phm-2 Pharyngeal muscle protein 2, Caenorhabditis elegans

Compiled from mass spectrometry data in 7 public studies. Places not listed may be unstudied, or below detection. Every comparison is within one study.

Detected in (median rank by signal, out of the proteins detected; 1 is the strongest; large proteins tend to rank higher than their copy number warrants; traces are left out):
whole animal	#1700 of 6000 (1 study)
young adult	#1600 of 5400 (1 study)
gonad	#1300 of 2700 (1 study)
dauer larva	#1700 of 3100 (1 study)
L4 larva	#3400 of 6000 (1 study)

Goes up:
whole adult C. elegans worms; day 15 vs day 1 of adulthood, wild type: 4.5-fold (n=4)

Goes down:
whole adult Caenorhabditis elegans worms fed E. coli HT115; ncl-1 RNAi vs control RNAi at adult day 6: 2.1-fold (n=5)